**DG 12:0_18:1**

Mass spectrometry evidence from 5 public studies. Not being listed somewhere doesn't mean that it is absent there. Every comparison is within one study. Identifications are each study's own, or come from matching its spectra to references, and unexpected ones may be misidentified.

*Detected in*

stool (Homo sapiens)  1 study
MCF-7 cells (Homo sapiens)  1 study
T-47D cells (Homo sapiens)  1 study
blood (Homo sapiens)  1 study
brown adipose tissue (Mus musculus)  1 study
liver (Mus musculus)  1 study
white adipose tissue (Myotis lucifugus)  1 study

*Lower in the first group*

human MCF-7 breast cancer cells | palbociclib (200 nM, 7 days) vs DMSO | 1.5x (n=4)